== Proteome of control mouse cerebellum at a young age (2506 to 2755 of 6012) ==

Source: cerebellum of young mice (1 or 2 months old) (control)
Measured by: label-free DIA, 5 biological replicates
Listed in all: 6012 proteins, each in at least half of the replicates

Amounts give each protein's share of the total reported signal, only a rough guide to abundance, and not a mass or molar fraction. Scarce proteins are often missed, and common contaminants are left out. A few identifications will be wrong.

2506. Serine/threonine-protein kinase WNK2 (Wnk2) [Q3UH66]; 41 ppm
2507. Mitogen-activated protein kinase 9 (Mapk9) [Q9WTU6]; 41 ppm
2508. Annexin A11 (Anxa11) [P97384]; 41 ppm
2509. Eukaryotic translation initiation factor 1A, X-chromosomal (Eif1ax) [Q8BMJ3]; 41 ppm
2510. VWFA and cache domain-containing protein 1 (Cachd1) [Q6PDJ1]; 41 ppm
2511. Protein tyrosine phosphatase type IVA 1 (Ptp4a1) [Q63739]; 41 ppm
2512. Dual specificity calcium/calmodulin-dependent 3',5'-cyclic nucleotide phosphodiesterase 1C (Pde1c) [Q64338]; 41 ppm
2513. Alpha-1-antitrypsin 1-3 (Serpina1c) [Q00896]; 41 ppm
2514. E3 ubiquitin-protein ligase HECTD1 (Hectd1) [Q69ZR2]; 41 ppm
2515. Alpha-1-antitrypsin 1-5 (Serpina1e) [Q00898]; 41 ppm
2516. Microtubule-associated serine/threonine-protein kinase 1 (Mast1) [Q9R1L5]; 41 ppm
2517. Acid ceramidase (Asah1) [Q9WV54]; 41 ppm
2518. Tubulin polymerization-promoting protein family member 3 (Tppp3) [Q9CRB6]; 41 ppm
2519. Unconventional myosin-Ic (Myo1c) [Q9WTI7]; 41 ppm
2520. N-acetylneuraminate lyase (Npl) [Q9DCJ9]; 41 ppm
2521. WD repeat domain phosphoinositide-interacting protein 2 (Wipi2) [Q80W47]; 40 ppm
2522. Transducin beta-like protein 2 (Tbl2) [Q9R099]; 40 ppm
2523. C-Jun-amino-terminal kinase-interacting protein 4 (Spag9) [Q58A65]; 40 ppm
2524. Protein transport protein Sec61 subunit beta (Sec61b) [Q9CQS8]; 40 ppm
2525. A-kinase anchor protein 10, mitochondrial (Akap10) [O88845]; 40 ppm
2526. Protein phosphatase 1 regulatory subunit 1A (Ppp1r1a) [Q9ERT9]; 40 ppm
2527. SH2 domain-containing adapter protein F (Shf) [Q8CG80]; 40 ppm
2528. Receptor-type tyrosine-protein phosphatase alpha (Ptpra) [P18052]; 40 ppm
2529. SH3 and multiple ankyrin repeat domains protein 3 (Shank3) [Q4ACU6]; 40 ppm
2530. Phosphoethanolamine/phosphocholine phosphatase (Phospho1) [Q8R2H9]; 40 ppm
2531. Neuromodulin (Gap43) [P06837]; 40 ppm
2532. Mevalonate kinase (Mvk) [Q9R008]; 40 ppm
2533. 3-beta-hydroxysteroid-Delta(8),Delta(7)-isomerase (Ebp) [P70245]; 40 ppm
2534. Protein OSCP1 (Oscp1) [Q8BHW2]; 40 ppm
2535. [F-actin]-monooxygenase MICAL3 (Mical3) [Q8CJ19]; 40 ppm
2536. DNA-directed RNA polymerase II subunit RPB3 (Polr2c) [P97760]; 40 ppm
2537. Anion exchange protein 3 (Slc4a3) [P16283]; 40 ppm
2538. S-methyl-5'-thioadenosine phosphorylase (Mtap) [Q9CQ65]; 40 ppm
2539. Lysophospholipid acyltransferase LPCAT4 (Lpcat4) [Q6NVG1]; 40 ppm
2540. Probable N-acetyltransferase 14 (Nat14) [Q8BVG8]; 40 ppm
2541. UBX domain-containing protein 6 (Ubxn6) [Q99PL6]; 40 ppm
2542. Cannabinoid receptor 1 (Cnr1) [P47746]; 40 ppm
2543. Vasodilator-stimulated phosphoprotein (Vasp) [P70460]; 40 ppm
2544. Rap1 GTPase-activating protein 2 (Rap1gap2) [Q5SVL6]; 40 ppm
2545. ATP-dependent RNA helicase SUPV3L1, mitochondrial (Supv3l1) [Q80YD1]; 40 ppm
2546. Sorting nexin-5 (Snx5) [Q9D8U8]; 40 ppm
2547. Protein MIX23 (Mix23) [Q8R3Q6]; 40 ppm
2548. Disheveled-associated activator of morphogenesis 1 (Daam1) [Q8BPM0]; 40 ppm
2549. Purine-rich element-binding protein gamma (Purg) [Q8R4E6]; 40 ppm
2550. Plastin-2 (Lcp1) [Q61233]; 40 ppm
2551. Cadherin-4 (Cdh4) [P39038]; 40 ppm
2552. Heme-binding protein 1 (Hebp1) [Q9R257]; 40 ppm
2553. Inositol-tetrakisphosphate 1-kinase (Itpk1) [Q8BYN3]; 40 ppm
2554. Charged multivesicular body protein 1a (Chmp1a) [Q921W0]; 40 ppm
2555. Magnesium-dependent phosphatase 1 (Mdp1) [Q9D967]; 40 ppm
2556. KH domain-containing, RNA-binding, signal transduction-associated protein 2 (Khdrbs2) [Q9WU01]; 40 ppm
2557. Presequence protease, mitochondrial (Pitrm1) [Q8K411]; 40 ppm
2558. Ubiquitin-protein ligase E3C (Ube3c) [Q80U95]; 40 ppm
2559. Peroxisomal acyl-coenzyme A oxidase 3 (Acox3) [Q9EPL9]; 40 ppm
2560. Calsyntenin-3 (Clstn3) [Q99JH7]; 39 ppm
2561. Nuclear pore complex protein Nup160 (Nup160) [Q9Z0W3]; 39 ppm
2562. Serine/threonine-protein phosphatase 6 regulatory subunit 2 (Ppp6r2) [Q8R3Q2]; 39 ppm
2563. Ral GTPase-activating protein subunit alpha-1 (Ralgapa1) [Q6GYP7]; 39 ppm
2564. Protein THEM6 (Them6) [Q80ZW2]; 39 ppm
2565. Double-strand-break repair protein rad21 homolog (Rad21) [Q61550]; 39 ppm
2566. Quinone oxidoreductase-like protein 1 (Cryzl1) [Q921W4]; 39 ppm
2567. WD repeat-containing protein 5 (Wdr5) [P61965]; 39 ppm
2568. Acetyl-CoA carboxylase 1 (Acaca) [Q5SWU9]; 39 ppm
2569. Translocation protein SEC62 (Sec62) [Q8BU14]; 39 ppm
2570. Chromobox protein homolog 6 (Cbx6) [Q9DBY5]; 39 ppm
2571. Catechol O-methyltransferase domain-containing protein 1 (Comtd1) [Q8BIG7]; 39 ppm
2572. Uncharacterized protein C1orf198 homolog (Q8C3W1); 39 ppm
2573. Protein NipSnap homolog 3B (Nipsnap3b) [Q9CQE1]; 39 ppm
2574. Exocyst complex component 3 (Exoc3) [Q6KAR6]; 39 ppm
2575. Protein zer-1 homolog (Zer1) [Q80ZJ6]; 39 ppm
2576. Renin receptor (Atp6ap2) [Q9CYN9]; 39 ppm
2577. Pre-B-cell leukemia transcription factor-interacting protein 1 (Pbxip1) [Q3TVI8]; 39 ppm
2578. TBC1 domain family member 17 (Tbc1d17) [Q8BYH7]; 39 ppm
2579. Lipoamide acyltransferase component of branched-chain alpha-keto acid dehydrogenase complex, mitochondrial (Dbt) [P53395]; 39 ppm
2580. Gamma-aminobutyric acid type B receptor subunit 2 (Gabbr2) [Q80T41]; 39 ppm
2581. Nuclear factor 1 X-type (Nfix) [P70257]; 39 ppm
2582. Golgi resident protein GCP60 (Acbd3) [Q8BMP6]; 39 ppm
2583. WASH complex subunit 5 (Washc5) [Q8C2E7]; 39 ppm
2584. Mitoguardin 2 (Miga2) [Q8BK03]; 39 ppm
2585. Non-histone chromosomal protein HMG-17 (Hmgn2) [P09602]; 39 ppm
2586. Sister chromatid cohesion protein PDS5 homolog B (Pds5b) [Q4VA53]; 39 ppm
2587. DnaJ homolog subfamily B member 14 (Dnajb14) [Q149L6]; 39 ppm
2588. AP-3 complex subunit beta-1 (Ap3b1) [Q9Z1T1]; 39 ppm
2589. Transmembrane protein 177 (Tmem177) [Q8BPE4]; 39 ppm
2590. UPF0461 protein C5orf24 homolog (Q80X32); 39 ppm
2591. Atlastin-3 (Atl3) [Q91YH5]; 39 ppm
2592. Mitochondrial inner membrane m-AAA protease component paraplegin (Spg7) [Q3ULF4]; 39 ppm
2593. Centrosomal protein of 170 kDa protein B (Cep170b) [Q80U49]; 39 ppm
2594. Neogenin (Neo1) [P97798]; 39 ppm
2595. E3 ubiquitin-protein ligase RING2 (Rnf2) [Q9CQJ4]; 39 ppm
2596. Laminin subunit alpha-1 (Lama1) [P19137]; 39 ppm
2597. Annexin A4 (Anxa4) [P97429]; 39 ppm
2598. FLYWCH-type zinc finger-containing protein 1 (Flywch1) [Q8CI03]; 39 ppm
2599. A-type voltage-gated potassium channel KCND3 (Kcnd3) [Q9Z0V1]; 39 ppm
2600. Peptidyl-prolyl cis-trans isomerase-like 1 (Ppil1) [Q9D0W5]; 39 ppm
2601. Interleukin-6 receptor subunit beta (Il6st) [Q00560]; 39 ppm
2602. Protein TANC1 (Tanc1) [Q0VGY8]; 39 ppm
2603. Hydroxyacylglutathione hydrolase-like protein (Haghl) [Q9DB32]; 38 ppm
2604. Histone deacetylase 2 (Hdac2) [P70288]; 38 ppm
2605. Phosducin-like protein (Pdcl) [Q9DBX2]; 38 ppm
2606. Proteasome subunit beta type-1 (Psmb1) [O09061]; 38 ppm
2607. Rabankyrin-5 (Ankfy1) [Q810B6]; 38 ppm
2608. RUN domain-containing protein 3A (Rundc3a) [O08576]; 38 ppm
2609. Multivesicular body subunit 12B (Mvb12b) [Q6KAU4]; 38 ppm
2610. Arf-GAP with GTPase, ANK repeat and PH domain-containing protein 2 (Agap2) [Q3UHD9]; 38 ppm
2611. High mobility group protein B3 (Hmgb3) [O54879]; 38 ppm
2612. TBC1 domain family member 10B (Tbc1d10b) [Q8BHL3]; 38 ppm
2613. Galactokinase (Galk1) [Q9R0N0]; 38 ppm
2614. Gap junction gamma-3 protein (Gjc3) [Q921C1]; 38 ppm
2615. Calumenin (Calu) [O35887]; 38 ppm
2616. Pleckstrin homology domain-containing family B member 1 (Plekhb1) [Q9QYE9]; 38 ppm
2617. Carboxylesterase 1C (Ces1c) [P23953]; 38 ppm
2618. Tax1-binding protein 1 homolog (Tax1bp1) [Q3UKC1]; 38 ppm
2619. Acyl-CoA (8-3)-desaturase (Fads1) [Q920L1]; 38 ppm
2620. B-cell CLL/lymphoma 7 protein family member A (Bcl7a) [Q9CXE2]; 38 ppm
2621. Malonate--CoA ligase ACSF3, mitochondrial (Acsf3) [Q3URE1]; 38 ppm
2622. Tyrosine-protein phosphatase non-receptor type 9 (Ptpn9) [O35239]; 38 ppm
2623. Lys-63-specific deubiquitinase BRCC36 (Brcc3) [P46737]; 38 ppm
2624. Monocarboxylate transporter 1 (Slc16a1) [P53986]; 38 ppm
2625. NAD(P)H-hydrate epimerase (Naxe) [Q8K4Z3]; 38 ppm
2626. Cyclin-dependent kinase 19 (Cdk19) [Q8BWD8]; 38 ppm
2627. Zinc finger protein-like 1 (Zfpl1) [Q9DB43]; 38 ppm
2628. Serine/threonine-protein kinase SIK3 (Sik3) [Q6P4S6]; 38 ppm
2629. Bcl-2-like protein 1 (Bcl2l1) [Q64373]; 38 ppm
2630. Threonine synthase-like 1 (Thnsl1) [Q8BH55]; 38 ppm
2631. Pre-mRNA-splicing factor 38A (Prpf38a) [Q4FK66]; 38 ppm
2632. Dual specificity mitogen-activated protein kinase kinase 6 (Map2k6) [P70236]; 38 ppm
2633. Large ribosomal subunit protein uL15m (Mrpl15) [Q9CPR5]; 38 ppm
2634. 26S proteasome non-ATPase regulatory subunit 7 (Psmd7) [P26516]; 38 ppm
2635. Kinesin-like protein KIF3B (Kif3b) [Q61771]; 38 ppm
2636. Protein phosphatase 1 regulatory subunit 21 (Ppp1r21) [Q3TDD9]; 38 ppm
2637. mRNA export factor (Rae1) [Q8C570]; 38 ppm
2638. Collagen alpha-1(XVIII) chain (Col18a1) [P39061]; 38 ppm
2639. Tropomyosin beta chain (Tpm2) [P58774]; 38 ppm
2640. Ras/Rap GTPase-activating protein SynGAP (Syngap1) [F6SEU4]; 38 ppm
2641. ADP-ribosylation factor-like protein 6 (Arl6) [O88848]; 38 ppm
2642. Laminin subunit alpha-4 (Lama4) [P97927]; 38 ppm
2643. N-alpha-acetyltransferase 25, NatB auxiliary subunit (Naa25) [Q8BWZ3]; 38 ppm
2644. Phosphatidylinositol 5-phosphate 4-kinase type-2 beta (Pip4k2b) [Q80XI4]; 38 ppm
2645. BDNF/NT-3 growth factors receptor (Ntrk2) [P15209]; 38 ppm
2646. ELAV-like protein 2 (Elavl2) [Q60899]; 38 ppm
2647. BRISC and BRCA1-A complex member 2 (Babam2) [Q8K3W0]; 38 ppm
2648. DNA-directed RNA polymerase II subunit RPB2 (Polr2b) [Q8CFI7]; 38 ppm
2649. Cholesterol 24-hydroxylase (Cyp46a1) [Q9WVK8]; 38 ppm
2650. COP9 signalosome complex subunit 3 (Cops3) [O88543]; 38 ppm
2651. Homer protein homolog 1 (Homer1) [Q9Z2Y3]; 38 ppm
2652. Transmembrane 9 superfamily member 4 (Tm9sf4) [Q8BH24]; 38 ppm
2653. Mitochondrial adenyl nucleotide antiporter SLC25A23 (Slc25a23) [Q6GQS1]; 38 ppm
2654. Nucleobindin-1 (Nucb1) [Q02819]; 37 ppm
2655. Protein BUD31 homolog (Bud31) [Q6PGH1]; 37 ppm
2656. 5'(3')-deoxyribonucleotidase, mitochondrial (Nt5m) [Q8VCE6]; 37 ppm
2657. Translation initiation factor eIF2B subunit alpha (Eif2b1) [Q99LC8]; 37 ppm
2658. Outer kinetochore KNL1 complex subunit ZWINT (Zwint) [Q9CQU5]; 37 ppm
2659. Transcription and mRNA export factor ENY2 (Eny2) [Q9JIX0]; 37 ppm
2660. Semaphorin-4B (Sema4b) [Q62179]; 37 ppm
2661. Carnitine O-palmitoyltransferase 2, mitochondrial (Cpt2) [P52825]; 37 ppm
2662. Serine/threonine-protein kinase N1 (Pkn1) [P70268]; 37 ppm
2663. Vacuolar protein sorting-associated protein 26C (Vps26c) [O35075]; 37 ppm
2664. Sorting nexin-17 (Snx17) [Q8BVL3]; 37 ppm
2665. NADH-cytochrome b5 reductase 1 (Cyb5r1) [Q9DB73]; 37 ppm
2666. Voltage-dependent calcium channel subunit alpha-2/delta-3 (Cacna2d3) [Q9Z1L5]; 37 ppm
2667. Ubiquitin carboxyl-terminal hydrolase MINDY-1 (Mindy1) [Q76LS9]; 37 ppm
2668. Exocyst complex component 1 (Exoc1) [Q8R3S6]; 37 ppm
2669. Polymerase delta-interacting protein 2 (Poldip2) [Q91VA6]; 37 ppm
2670. Serine/threonine-protein kinase LMTK3 (Lmtk3) [Q5XJV6]; 37 ppm
2671. Myosin-11 (Myh11) [O08638]; 37 ppm
2672. Protein MTSS 1 (Mtss1) [Q8R1S4]; 37 ppm
2673. Potassium voltage-gated channel subfamily KQT member 2 (Kcnq2) [Q9Z351]; 37 ppm
2674. Ephrin-B3 (Efnb3) [O35393]; 37 ppm
2675. UPF0598 protein C8orf82 homolog (Q8VE95); 37 ppm
2676. Clavesin-1 (Clvs1) [Q9D4C9]; 37 ppm
2677. AP-1 complex subunit sigma-1A (Ap1s1) [P61967]; 37 ppm
2678. Conserved oligomeric Golgi complex subunit 2 (Cog2) [Q921L5]; 37 ppm
2679. THUMP domain-containing protein 1 (Thumpd1) [Q99J36]; 37 ppm
2680. Ubiquitin-like protein 4A (Ubl4a) [P21126]; 37 ppm
2681. Aminoacyl tRNA synthase complex-interacting multifunctional protein 2 (Aimp2) [Q8R010]; 37 ppm
2682. Stalled ribosome sensor GCN1 (Gcn1) [E9PVA8]; 37 ppm
2683. Vacuolar protein sorting-associated protein 33A (Vps33a) [Q9D2N9]; 37 ppm
2684. NFX1-type zinc finger-containing protein 1 (Znfx1) [Q8R151]; 37 ppm
2685. Interferon regulatory factor 3 (Irf3) [P70671]; 37 ppm
2686. Adenylate cyclase type 5 (Adcy5) [P84309]; 37 ppm
2687. Transcriptional repressor CTCF (Ctcf) [Q61164]; 37 ppm
2688. Etoposide-induced protein 2.4 (Ei24) [Q61070]; 37 ppm
2689. NLR family member X1 (Nlrx1) [Q3TL44]; 37 ppm
2690. Cyclin-dependent kinase 11B (Cdk11b) [P24788]; 36 ppm
2691. Holocytochrome c-type synthase (Hccs) [P53702]; 36 ppm
2692. Protein FAM168A (Fam168a) [Q8BGZ2]; 36 ppm
2693. Mitochondrial potassium channel ATP-binding subunit (Abcb8) [Q9CXJ4]; 36 ppm
2694. Solute carrier family 12 member 9 (Slc12a9) [Q99MR3]; 36 ppm
2695. Synaptic vesicle glycoprotein 2C (Sv2c) [Q69ZS6]; 36 ppm
2696. Solute carrier family 26 member 6 (Slc26a6) [Q8CIW6]; 36 ppm
2697. Proteasome adapter and scaffold protein ECM29 (Ecpas) [Q6PDI5]; 36 ppm
2698. Protein transport protein Sec61 subunit alpha isoform 1 (Sec61a1) [P61620]; 36 ppm
2699. F-actin-uncapping protein LRRC16A (Carmil1) [Q6EDY6]; 36 ppm
2700. Scrapie-responsive protein 1 (Scrg1) [O88745]; 36 ppm
2701. Uridine 5'-monophosphate synthase (Umps) [P13439]; 36 ppm
2702. Protein FAM234A (Fam234a) [Q8C0Z1]; 36 ppm
2703. Transcription elongation factor SPT5 (Supt5h) [O55201]; 36 ppm
2704. Glycylpeptide N-tetradecanoyltransferase 2 (Nmt2) [O70311]; 36 ppm
2705. Cysteine and histidine-rich domain-containing protein 1 (Chordc1) [Q9D1P4]; 36 ppm
2706. cGMP-specific 3',5'-cyclic phosphodiesterase (Pde5a) [Q8CG03]; 36 ppm
2707. Shiftless antiviral inhibitor of ribosomal frameshifting protein homolog (Shfl) [Q8CAK3]; 36 ppm
2708. Glycine dehydrogenase (decarboxylating), mitochondrial (Gldc) [Q91W43]; 36 ppm
2709. OX-2 membrane glycoprotein (Cd200) [O54901]; 36 ppm
2710. Charged multivesicular body protein 1B2 (Chmp1b2) [Q9CQD4]; 36 ppm
2711. Ubiquitin-conjugating enzyme E2 R2 (Ube2r2) [Q6ZWZ2]; 36 ppm
2712. Solute carrier family 41 member 3 (Slc41a3) [Q921R8]; 36 ppm
2713. Junctional adhesion molecule C (Jam3) [Q9D8B7]; 36 ppm
2714. Pumilio homolog 3 (Pum3) [Q8BKS9]; 36 ppm
2715. Small ribosomal subunit protein mS27 (Mrps27) [Q8BK72]; 36 ppm
2716. AMP deaminase 3 (Ampd3) [O08739]; 36 ppm
2717. Mitogen-activated protein kinase kinase kinase 10 (Map3k10) [Q66L42]; 36 ppm
2718. Plexin-A4 (Plxna4) [Q80UG2]; 36 ppm
2719. ARF GTPase-activating protein GIT2 (Git2) [Q9JLQ2]; 36 ppm
2720. Centromere protein V (Cenpv) [Q9CXS4]; 36 ppm
2721. Protein zyg-11 homolog B (Zyg11b) [Q3UFS0]; 36 ppm
2722. Synaptotagmin-3 (Syt3) [O35681]; 36 ppm
2723. Pre-mRNA-splicing factor 38B (Prpf38b) [Q80SY5]; 36 ppm
2724. Phosphatidate cytidylyltransferase, mitochondrial (Tamm41) [Q3TUH1]; 35 ppm
2725. Sorting nexin-24 (Snx24) [Q9CRB0]; 35 ppm
2726. Adenylate cyclase type 9 (Adcy9) [P51830]; 35 ppm
2727. Phospholipase A-2-activating protein (Plaa) [P27612]; 35 ppm
2728. Serine/threonine-protein kinase MRCK beta (Cdc42bpb) [Q7TT50]; 35 ppm
2729. Integrin alpha-1 (Itga1) [Q3V3R4]; 35 ppm
2730. Acyl-CoA-binding domain-containing protein 6 (Acbd6) [Q9D061]; 35 ppm
2731. Cohesin subunit SA-2 (Stag2) [O35638]; 35 ppm
2732. Surfeit locus protein 6 (Surf6) [P70279]; 35 ppm
2733. Probable thioesterase PNKD (Pnkd) [Q69ZP3]; 35 ppm
2734. Multiple PDZ domain protein (Mpdz) [Q8VBX6]; 35 ppm
2735. Cullin-1 (Cul1) [Q9WTX6]; 35 ppm
2736. Plastin-1 (Pls1) [Q3V0K9]; 35 ppm
2737. Corrinoid adenosyltransferase MMAB (Mmab) [Q9D273]; 35 ppm
2738. Pyridoxine-5'-phosphate oxidase (Pnpo) [Q91XF0]; 35 ppm
2739. Phytanoyl-CoA dioxygenase domain-containing protein 1 (Phyhd1) [Q9DB26]; 35 ppm
2740. NADH dehydrogenase [ubiquinone] 1 alpha subcomplex assembly factor 3 (Ndufaf3) [Q9JKL4]; 35 ppm
2741. Fucose mutarotase (Fuom) [Q8R2K1]; 35 ppm
2742. Neuroligin-2 (Nlgn2) [Q69ZK9]; 35 ppm
2743. COMM domain-containing protein 8 (Commd8) [Q9CZG3]; 35 ppm
2744. Polymerase delta-interacting protein 3 (Poldip3) [Q8BG81]; 35 ppm
2745. Ubiquitin-protein ligase E3A (Ube3a) [O08759]; 35 ppm
2746. Tubulointerstitial nephritis antigen-like (Tinagl1) [Q99JR5]; 35 ppm
2747. Acyl-CoA dehydrogenase family member 10 (Acad10) [Q8K370]; 35 ppm
2748. Protein phosphatase inhibitor 2 (Ppp1r2) [Q9DCL8]; 35 ppm
2749. Elongator complex protein 3 (Elp3) [Q9CZX0]; 35 ppm
2750. Diacylglycerol kinase theta (Dgkq) [Q6P5E8]; 35 ppm
2751. Active breakpoint cluster region-related protein (Abr) [Q5SSL4]; 35 ppm
2752. Rab GTPase-activating protein 1 (Rabgap1) [A2AWA9]; 35 ppm
2753. Ceruloplasmin (Cp) [Q61147]; 35 ppm
2754. COMM domain-containing protein 3 (Commd3) [Q63829]; 35 ppm
2755. Exocyst complex component 7 (Exoc7) [O35250]; 35 ppm